## Chlamydomonas reinhardtii Large ribosomal subunit protein eL24-related N-terminal domain-containing protein (CHLRE_09g391097v5)

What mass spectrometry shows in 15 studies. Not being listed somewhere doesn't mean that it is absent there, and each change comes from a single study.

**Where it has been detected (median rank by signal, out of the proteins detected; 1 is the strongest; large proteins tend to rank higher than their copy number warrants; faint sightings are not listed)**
  cultured cells; no. 340 of 2600 (13 studies, middle half 230 to 460)

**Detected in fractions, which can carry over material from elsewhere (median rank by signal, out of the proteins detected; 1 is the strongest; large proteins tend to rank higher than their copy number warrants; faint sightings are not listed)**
  culture medium; no. 88 of 450 (1 study)
  cultured cells, thylakoids; no. 370 of 2200 (1 study)

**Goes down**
  Chlamydomonas reinhardtii CC-4349 cells grown photoautotrophically; very low CO2 (24 h) vs high CO2, in wild type: 1.9x (n=6)